**Mus musculus Kif3b, Kinesin-like protein KIF3B [Q61771]**

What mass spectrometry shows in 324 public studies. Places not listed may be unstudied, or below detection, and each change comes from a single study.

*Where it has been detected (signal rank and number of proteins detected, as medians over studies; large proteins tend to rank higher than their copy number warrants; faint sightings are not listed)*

• pelvis: no. 500 of 6100 (1 study)
• peritoneal mast cells: no. 650 of 4700 (1 study)
• round spermatids: no. 920 of 6100 (2 studies, 590 to 1300)
• femur: no. 960 of 6200 (1 study)
• dentate gyrus: no. 770 of 3800 (2 studies, 740 to 800)
• thalamus: no. 1200 of 8800 (1 study)
• cortical neurons (Mus musculus with West Nile virus): no. 990 of 4800 (1 study)
• cortical neurons: no. 1200 of 5200 (8 studies, middle half 680 to 1700)
• intestinal organoids: no. 1100 of 4600 (1 study)
• frontal cortex: no. 1400 of 5400 (2 studies, 1200 to 1600)
• primary neurons: no. 1900 of 9200 (1 study)
• testis: no. 1500 of 5500 (8 studies, middle half 940 to 2100)
• olfactory bulb: no. 1500 of 5200 (2 studies, 1300 to 1700)
• bone marrow neutrophils: no. 1400 of 4200 (1 study)
• lung fibroblasts: no. 1800 of 7100 (1 study)
• forearm bone: no. 1700 of 6400 (1 study)
• cultured hippocampal neurons: no. 1500 of 4400 (1 study)
• prefrontal cortex: no. 1800 of 5600 (4 studies, 830 to 2100)
• hippocampal neurons: no. 2000 of 7300 (2 studies, 1600 to 2500)
• cerebral cortex: no. 1700 of 5000 (13 studies, middle half 1300 to 2200)
• striatum: no. 1800 of 5700 (7 studies, 1500 to 3500)
• embryo: no. 1800 of 5700 (1 study)
• head: no. 1900 of 5800 (1 study)
• tenocytes: no. 2000 of 6200 (1 study)
• retina: no. 1700 of 4600 (8 studies, middle half 990 to 2300)
• brain: no. 1900 of 5700 (36 studies, middle half 1300 to 2500)
• fibroblasts: no. 2300 of 7900 (1 study)
• hippocampus: no. 1800 of 4800 (31 studies, middle half 1500 to 2300)
• B16-F10 cells: no. 2200 of 7400 (1 study)
• embryo head: no. 2200 of 7400 (1 study)
• Th17 cells: no. 2000 of 6000 (1 study)
• brainstem: no. 1900 of 5000 (2 studies, 1800 to 1900)
• kidney glomerulus: no. 2500 of 8800 (1 study)
• cortico-hippocampal neurons: no. 1700 of 3800 (1 study)
• cerebellum: no. 2200 of 6600 (5 studies, 1200 to 2900)
• midbrain: no. 1900 of 5100 (1 study)
• skin fibroblasts: no. 2000 of 5400 (1 study)
• hippocampal slice culture: no. 1200 of 1800 (1 study)
• cortical astrocytes: no. 2300 of 6500 (1 study)
• B16 cells: no. 2200 of 5600 (1 study)
• forebrain: no. 2500 of 7600 (1 study)
• iKras PDAC cells: no. 2100 of 5100 (1 study)
• neural retina: no. 2300 of 6200 (2 studies, 2000 to 2700)
• bone marrow-derived macrophages: no. 2300 of 6100 (7 studies, 2000 to 4000)
• lymph node T cells: no. 2500 of 7000 (1 study)
• RAW264.7 cells: no. 1600 of 2800 (1 study)
• dorsal root ganglion: no. 2500 of 6600 (2 studies, 1200 to 3700)
• hypothalamus: no. 2200 of 5000 (4 studies, 1500 to 3300)
• spermatogonia: no. 2700 of 7300 (1 study)
• spinal cord stem cell cultures: no. 2300 of 4900 (1 study)
• Th2 cells: no. 2700 of 7200 (2 studies, 2500 to 3000)
• spermatocytes: no. 2700 of 7000 (1 study)
• mixed forebrain culture: no. 1900 of 3300 (1 study)
• kidney tubules: no. 2700 of 6100 (2 studies, 810 to 4500)
• gastruloids: no. 2400 of 5000 (1 study)
• colon epithelial cells: no. 3000 of 7300 (2 studies, 2700 to 3300)
• calvarial osteoblasts: no. 2400 of 4800 (1 study)
• B cells: no. 3000 of 7200 (2 studies, 2000 to 4000)
• immortalized bone marrow-derived macrophages: no. 2500 of 4800 (4 studies, 2200 to 4200)
• cultured microglia: no. 3000 of 7000 (1 study)
• spinal cord: no. 2600 of 5300 (2 studies, 2100 to 3200)
• LLC cells: no. 2700 of 5500 (1 study)
• preosteoclasts: no. 2700 of 5600 (1 study)
• hippocampal CA pyramidal cell layer: no. 2200 of 3800 (1 study)
• liver sinusoidal endothelial cells: no. 2900 of 6500 (1 study)
• ventral tegmental area: no. 2100 of 3200 (1 study)
• NIH-3T3 cells: no. 3000 of 6800 (3 studies, 2700 to 4300)
• dentate gyrus granule cell layer: no. 2300 of 3700 (1 study)
• visceral adipose tissue: no. 3500 of 8700 (1 study)
• induced regulatory T cells: no. 2300 of 3800 (1 study)
• ML-1 cells: no. 3100 of 7000 (1 study)
• sciatic nerve: no. 2800 of 5500 (2 studies, 2600 to 3100)
• bEnd.3 cells: no. 2800 of 5600 (1 study)
• blood basophils: no. 2300 of 3700 (1 study)
• mesangial cells: no. 2300 of 3500 (1 study)
• C2C12 myotubes: no. 2800 of 5300 (2 studies, 2000 to 3700)
• BV-2 cells: no. 3300 of 7100 (2 studies, 3200 to 3500)
• liver: no. 3000 of 5700 (19 studies, middle half 1800 to 3800)
• pericytes: no. 2800 of 5000 (1 study)
• neural stem cells: no. 3200 of 6500 (2 studies, 2000 to 4300)
• spinal cord macrophages: no. 3600 of 8400 (1 study)
• epididymal white adipose tissue: no. 2900 of 5500 (2 studies, 2300 to 3600)
• NSC-34 cells: no. 3200 of 6300 (1 study)
• brown adipose tissue: no. 3200 of 6300 (2 studies, 2400 to 3900)
• kidney medullary cells: no. 2600 of 4200 (1 study)
• C2C12 cells: no. 3100 of 6100 (2 studies, 3100 to 3200)
• activated CD4+ T cells: no. 2700 of 4400 (1 study)
• E0771 cells: no. 3200 of 6000 (1 study)
• cortical cultures: no. 2700 of 4200 (1 study)
• embryonic cerebral cortex: no. 3200 of 6200 (2 studies, 2400 to 4100)
• AML12 cells: no. 2500 of 3700 (1 study)
• subcutaneous adipose tissue: no. 3900 of 8700 (1 study)
• N9 microglia: no. 3300 of 6300 (1 study)
• peritoneal macrophages: no. 3500 of 6800 (1 study)
• Hoxb8-derived macrophages: no. 3000 of 5100 (2 studies, 2600 to 3400)
• kidney: no. 3500 of 6800 (7 studies, 2500 to 5300)
• diaphragm: no. 3300 of 6100 (1 study)
• podocytes: no. 3700 of 7400 (1 study)
• LM3 cells: no. 3300 of 5800 (1 study)
• microglia: no. 3700 of 7200 (4 studies, 3300 to 5300)
• neocortex: no. 3100 of 5100 (1 study)
• lung: no. 3500 of 6400 (10 studies, middle half 2700 to 4100)
• pancreatic cancer organoids: no. 3100 of 5100 (1 study)
• peritoneal exudate cells: no. 3000 of 4700 (1 study)
• thoracic aorta: no. 3900 of 7900 (1 study)
• small cell lung cancer cells: no. 3400 of 5700 (1 study)
• spinal cord neural stem cells: no. 3300 of 5400 (1 study)
• cortex: no. 3300 of 5400 (2 studies, 2000 to 4600)
• lung adenocarcinoma cells: no. 3300 of 5500 (1 study)
• MH22a cells: no. 3600 of 6300 (1 study)
• glomeruli: no. 4600 of 9700 (1 study)
• embryonic stem cells: no. 3900 of 7000 (4 studies, 870 to 4500)
• splenic red pulp macrophages: no. 3700 of 6400 (1 study)
• embryonic fibroblasts: no. 3800 of 6600 (10 studies, middle half 2600 to 4300)
• mast cells: no. 3800 of 6600 (1 study)
• colon epithelium (Mus musculus with Citrobacter rodentium): no. 3700 of 6300 (1 study)
• glomerulus: no. 3800 of 6300 (3 studies, 2400 to 5000)
• gonadal adipose tissue: no. 3800 of 6400 (1 study)
• pancreas: no. 4100 of 7400 (2 studies, 3800 to 4500)
• adipose tissue: no. 3900 of 6500 (1 study)
• CD4+ T cells: no. 4100 of 7100 (5 studies, 1500 to 5000)
• primary myoblasts: no. 3800 of 6000 (1 study)
• small intestine: no. 3600 of 5200 (1 study)
• ovary: no. 4100 of 6900 (2 studies, 3700 to 4500)
• subcutaneous white adipose tissue: no. 4200 of 7100 (2 studies, 3700 to 4700)
• pancreatic islets: no. 4600 of 8400 (3 studies, 2800 to 5700)
• IMG microglial cells: no. 4500 of 7700 (2 studies, 4300 to 4600)
• cytotoxic T cells: no. 4000 of 6000 (1 study)
• anterior presomitic mesoderm: no. 4600 of 7800 (1 study)
• cancer-associated fibroblasts: no. 3800 of 5500 (1 study)
• mini-oocytes: no. 4000 of 6000 (1 study)
• CD8+ T cells: no. 4500 of 7400 (6 studies, 2100 to 5000)
• thymus: no. 4700 of 8000 (1 study)
• posterior presomitic mesoderm: no. 4600 of 7800 (1 study)
• somites: no. 4600 of 7800 (1 study)
• spleen: no. 4600 of 7600 (4 studies, 1600 to 6300)
• hepatoma cells: no. 4900 of 8600 (1 study)
• blood progenitor cells: no. 4800 of 8300 (1 study)
• bone marrow: no. 4700 of 7600 (2 studies, 4100 to 5200)
• muscle stem cells: no. 4500 of 6900 (1 study)
• γδT17 cells: no. 4200 of 6100 (1 study)
• large intestine: no. 4700 of 7300 (1 study)
• neuroblastoma tumor: no. 5000 of 8200 (2 studies, 3600 to 6400)
• brain endothelial cells: no. 4800 of 7200 (1 study)
• Hepa 1-6 cells: no. 4900 of 7800 (1 study)
• T cells: no. 5000 of 7400 (1 study)
• stomach: no. 5200 of 7700 (2 studies, 4900 to 5400)
• MIN6 cells: no. 5400 of 8300 (1 study)
• colon: no. 6100 of 8800 (3 studies, 2200 to 6400)

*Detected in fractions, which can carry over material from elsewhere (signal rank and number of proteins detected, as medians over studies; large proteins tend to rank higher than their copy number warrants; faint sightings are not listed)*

• astrocytes, culture medium: no. 240 of 3400 (1 study)
• prostate dorsolateral lobe, extracellular matrix: no. 170 of 1200 (1 study)
• MH-S cells, extracellular vesicles: no. 770 of 4300 (1 study)
• retina photoreceptor segments, photoreceptor segments: no. 830 of 3000 (1 study)
• cerebral cortex, synaptoneurosomes: no. 1400 of 8600 (1 study)
• cerebral cortex, cytosol: no. 1900 of 8200 (1 study)
• hippocampus, cytosol: no. 1800 of 7800 (1 study)

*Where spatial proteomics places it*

• cytoplasm: liver

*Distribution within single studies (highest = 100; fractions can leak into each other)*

• brain 100, kidney 43, liver 27
• brain 100, kidney 41, liver 31
• brain 100, subcutaneous white adipose tissue 53, kidney 51, gonadal adipose tissue 50, down to stomach 35
• dorsal spinal cord 100, sciatic nerve 27, dorsal root ganglion 21
• fractions of 4T1 cells: large extracellular vesicles 100, small extracellular vesicles 61, blebbisomes 44, 2800 g pellet 43

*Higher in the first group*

• anti-CD40 + IL-4 (40 h) vs naive, in B cells purified from lymph nodes of adult C57BL/6 mice: 1.8-fold (n=3)
• CD3/CD28 stimulation for 48 h vs not stimulated, Foxk1 knockout, in CD8+ T cells from wild-type mice: 1.6-fold (n=4)
• unilateral ureteral obstruction vs sham operation, in kidney of adult mice: 1.8-fold (n=5)
• ethanol vs untreated, in Bbs4 knockout cells, in mouse kidney medullary (KM) cells: 1.8-fold (n=3)
• hepatocyte Tsc1 knockout with RagA GTP vs wild type, in livers of adult female mice after 24 h fasting: 1.3-fold (n=4)
• Neisseria OMVs (50 µg/mL, 24 h) vs PBS, in mouse macrophages in culture: 1.8-fold (n=3)
• E15.5 vs E14, in neocortex lysate of CD-1 mice: 1.8-fold (n=3)
• P0 vs E17, in neocortex lysate of CD-1 mice: 1.9-fold (n=3)
• postnatal day 15 vs day 10, in oocytes isolated from mouse ovaries: 2.8-fold (n=6)
• early pachytene vs zygotene spermatocytes, in sorted male germ cells from mouse testis: 2.3-fold (n=3)

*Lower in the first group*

• activated vs naive, in primary B cells from mouse lymph nodes: 2.7-fold (n=3)
• LPS and IL-4 (24 h) vs naive, in CD19+ B cells sorted from lymph nodes of adult C57BL/6 mice: 3.4-fold (n=3)
• 4 weeks vs 1 week of age, in brain of C57BL/6J mice: 1.6-fold (n=9)
• wild-type C. rodentium-attached cells (6 dpi) vs uninfected, in EpCAM+ colonic epithelial cells sorted from distal colon of C57BL/6 mice: 1.6-fold (n=3)
• CRM12 C. rodentium-attached cells (6 dpi) vs uninfected, in EpCAM+ colonic epithelial cells sorted from distal colon of C57BL/6 mice: 1.6-fold (n=3)
• 8 weeks high-fat diet vs 8 weeks regular chow, in epididymal visceral white adipose tissue of mice: 5.2-fold (n=5)
• 4 weeks high-fat diet then 4 weeks chow vs 8 weeks regular chow, in epididymal visceral white adipose tissue of mice: 9-fold (n=5)
• LPS (24 h) vs untreated, in MARCKS knockout cells, in immortalized mouse macrophages with CRISPR MARCKS knockout: 6.3-fold (n=3)
• advanced NASH (fibrotic) vs normal, in liver of mice: 2.1-fold (n=8)
• human aromatase overexpression (AROM+) vs wild type, in testis of 11-month-old male mice: 1.9-fold (n=3)
• Mov10l1 conditional knockout vs littermate control, in testes of adult mice: 1.5-fold (n=5)

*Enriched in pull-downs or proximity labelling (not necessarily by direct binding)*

• wild-type Cplx4 peptide pull-down vs SNARE-binding-deficient mutant Cplx4 peptide pull-down, in Cplx4 peptide affinity purifications from detergent extracts of adult mouse retina: 3-fold (n=6, technical repeats)
• R3 peptide pull-down vs A3 control peptide pull-down, in pull-downs with biotinylated peptides from sciatic nerve axoplasm of mice: quantified only in R3 peptide (n=3)
• Anxa1-Cre APEX2 pull-down vs Cre-negative control, Lrrk2 G2019S vehicle, in streptavidin pull-downs of APEX2-biotinylated proteins from the substantia nigra pars compacta of adult mice with Anxa1-Cre-targeted dopamine neurons: quantified only in G2019S vehicle (n=3)

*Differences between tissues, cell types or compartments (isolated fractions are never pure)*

• brain capillary fraction vs whole brain lysate, in Mus musculus: 4-fold lower (n=4)
• cerebellum vs frontal cortex, in Mus musculus: 1.7-fold lower (n=8)
• dorsal spinal cord vs dorsal root ganglia, in Mus musculus: 4.8-fold higher (n=6)
• kidney vs brain, in Mus musculus: 2.4-fold lower (n=2)
• kidney vs brain, in Mus musculus: 2.5-fold lower (n=2)
• kidney vs liver, ZT4, in Mus musculus nuclear extract: 2.1-fold higher (n=3)
• kidney vs liver, ZT10, in Mus musculus nuclear extract: 2.2-fold higher (n=3)
• liver vs brain, in Mus musculus: 3.7-fold lower (n=2)
• liver vs brain, in Mus musculus: 3.3-fold lower (n=2)
• mesangial cells vs endothelial cells, in Mus musculus: 1.5-fold higher (n=5)
• nucleus vs whole cell input, in mouse neural stem cells: 1.6-fold higher (n=4)
• outer nuclear layer vs photoreceptor segments, in control mice, in Mus musculus: 1.9-fold lower (n=6)

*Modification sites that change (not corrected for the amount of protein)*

• S681 phosphorylation (Q61771): insulin (100 nM, 10 min) vs no insulin, in control cells, in mouse 3T3-L1 adipocytes differentiated in culture: 1.6-fold higher (n=6)
• S681 phosphorylation (Q61771): 4OHT induction of cRAF-ErT2 (2 h) vs non-induced, both with DMSO, in Erk1-knockout, Erk2-null mouse embryonic stem cells expressing analogue-sensitive Erk2 Q103A and inducible cRAF-ErT2: 2.6-fold higher (n=3)
• S681 phosphorylation (Q61771): 1-NM-PP1 vs DMSO pretreatment, both with 4OHT induction, in Erk1-knockout, Erk2-null mouse embryonic stem cells expressing analogue-sensitive Erk2 Q103A and inducible cRAF-ErT2: 2-fold lower (n=3)
• S681 phosphorylation (Q61771): pilocarpine-induced status epilepticus vs mock treatment, both 4 h after, diazepam given to both, in hippocampus of adult male C57BL/6N mice: 1.5-fold higher (n=4)
• S681 phosphorylation (Q61771): 32 °C vs 37 °C, both in 350 mOsm/l medium, in quiescent primary lung fibroblasts from mice, grown to confluence in culture: 1.6-fold higher (n=2)
• S681 phosphorylation (Q61771): Fgfr2 lacking exon 18 overexpression vs GFP, in mouse NMuMG mammary epithelial cells stably expressing the indicated construct: 2-fold higher (n=4)
• S681 phosphorylation (Q61771): Fgfr2 lacking exon 18 vs full-length Fgfr2, in mouse NMuMG mammary epithelial cells stably expressing the indicated construct: 1.9-fold higher (n=4)